## gsy-1 – Glycogen [starch] synthase, Neurospora crassa

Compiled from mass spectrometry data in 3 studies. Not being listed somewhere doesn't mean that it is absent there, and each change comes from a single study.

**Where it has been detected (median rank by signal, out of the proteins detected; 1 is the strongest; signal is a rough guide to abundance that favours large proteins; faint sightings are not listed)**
mycelium  no. 150 of 3600 (1 study)
cultured cells  no. 270 of 3200 (2 studies, 270 to 280)
conidia  no. 450 of 3600 (1 study)